**Proximity labeling by TOUGH (TGH) versus a YFP control in Arabidopsis thaliana seedlings**

TOUGH (TGH) is a nuclear G-patch domain protein involved in RNA processing, including microRNA biogenesis and splicing. It was fused to the biotin ligase TurboID and expressed in a tgh1 mutant, where it rescues the mutant phenotype. Biotin-treated seedlings were used for streptavidin pull-downs and compared with seedlings expressing TurboID-YFP from the ACINUS promoter.

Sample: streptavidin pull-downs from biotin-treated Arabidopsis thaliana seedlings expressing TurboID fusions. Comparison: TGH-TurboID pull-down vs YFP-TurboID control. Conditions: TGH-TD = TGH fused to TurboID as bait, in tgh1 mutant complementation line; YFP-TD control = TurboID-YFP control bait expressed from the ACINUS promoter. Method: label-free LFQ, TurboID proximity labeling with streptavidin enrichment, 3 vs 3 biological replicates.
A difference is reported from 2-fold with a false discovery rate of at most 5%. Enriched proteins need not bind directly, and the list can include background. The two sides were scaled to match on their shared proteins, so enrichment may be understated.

Of 2515 proteins tested, 11 were enriched.

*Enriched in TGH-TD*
gene	protein_name	fold	same_direction_in
At4g18465	Probable pre-mRNA-splicing factor ATP-dependent RNA helicase DEAH9	640×	3/3
TGH	G patch domain-containing protein TGH	140×	3/3
At5g64730	Transducin/WD40 repeat-like superfamily protein	100×	3/3
MTR4	DExH-box ATP-dependent RNA helicase DExH9	9.4×	3/3
At5g53800	unknown protein	8.9×	3/3
GTE8	Transcription factor GTE8	7×	3/3
RH35	DEAD-box ATP-dependent RNA helicase 35	4.6×	3/3
AT4G02720.1	unknown protein	3.8×	3/3
CTN	Splicing factor Cactin	3.1×	3/3
At3g49601	FUNCTIONS IN: molecular_function unknown	3×	3/3
SR45	Serine/arginine-rich splicing factor SR45	2.3×	3/3

TGH itself is strongly enriched, as expected from self-biotinylation of the bait. The most enriched protein is a DEAH-type pre-mRNA splicing helicase, a type of enzyme that G-patch proteins are known to activate. Other enriched proteins include the exosome cofactor MTR4, SR45, Cactin and RH35.